Vmp1 (Vacuole membrane protein 1) in Rattus norvegicus

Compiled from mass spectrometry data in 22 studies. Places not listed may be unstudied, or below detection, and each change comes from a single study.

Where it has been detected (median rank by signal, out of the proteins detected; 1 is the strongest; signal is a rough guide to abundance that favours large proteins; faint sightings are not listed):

* NR8383 cells  rank 1600 of 6000 (1 study)
* primary hepatocytes  rank 1200 of 2200 (1 study)
* kidney  rank 2600 of 7600 (2 studies, 860 to 4300)
* spinal cord  rank 2300 of 4900 (3 studies, 1100 to 4200)
* submandibular gland  rank 2300 of 4700 (1 study)
* bone marrow mesenchymal stromal cells  rank 3200 of 7300 (1 study)
* cerebellar white matter  rank 2600 of 4900 (1 study)
* RCS cells  rank 2200 of 3400 (1 study)
* liver  rank 2500 of 4100 (1 study)
* INS-1E cells  rank 4000 of 10000 (1 study)
* hippocampus  rank 3700 of 8000 (3 studies, 3000 to 4200)
* cerebellum molecular layer  rank 3100 of 5100 (1 study)
* cortical neurons  rank 3000 of 4700 (1 study)
* INS-1 cells  rank 3400 of 5000 (1 study)
* glomerulus  rank 3800 of 6200 (1 study)
* cultured neuronal cells  rank 3900 of 6300 (1 study)

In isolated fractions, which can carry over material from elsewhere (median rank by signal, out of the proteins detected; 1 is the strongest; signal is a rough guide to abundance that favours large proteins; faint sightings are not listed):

* INS-1E cells, membranes  rank 2000 of 9300 (1 study)

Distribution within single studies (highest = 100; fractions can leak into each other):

* fractions of INS-1E cells: membranes 100, whole 34, nucleus 14

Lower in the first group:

* membrane-enriched fraction of rat L6 myoblast cell line differentiated into myotubes | 3 days of differentiation vs undifferentiated myoblasts | 1.5-fold (n=3)
* membrane-enriched fraction of rat L6 myoblast cell line differentiated into myotubes | 7-day myotubes vs undifferentiated myoblasts | 1.6-fold (n=3)

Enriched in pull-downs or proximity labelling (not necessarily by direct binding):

* streptavidin pull-downs of pacSph-labelled sphingolipid-protein complexes from Sgpl1-knockout rat Ins1E cells | UV crosslinking vs no UV, after pacSph labelling | 4.3-fold (n=4, technical repeats)

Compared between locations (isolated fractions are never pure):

* Rattus norvegicus INS-1E cells | membrane fraction vs total lysate | 2.3-fold higher (n=3)
* Rattus norvegicus INS-1E cells | nucleus vs total lysate | 2.6-fold lower (n=3)